Zea mays ZEAMMB73_Zm00001d047765, Glutathione S-transferase L2 chloroplastic

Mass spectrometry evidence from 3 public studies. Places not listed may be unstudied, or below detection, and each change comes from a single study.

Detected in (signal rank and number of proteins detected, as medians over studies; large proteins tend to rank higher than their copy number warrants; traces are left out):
* leaf: #230 of 1700 (1 study)
* leaf (Zea mays with Bipolaris maydis): #390 of 680 (1 study)

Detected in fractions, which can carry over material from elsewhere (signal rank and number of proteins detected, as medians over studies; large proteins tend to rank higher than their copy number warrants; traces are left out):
* leaf, depleted of abundant proteins: #350 of 2100 (1 study)

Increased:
* RuBisCO-depleted leaf extracts of maize inbred B73 | drought (10 days) vs well-watered, in inbred B73 | 4-fold (n=3)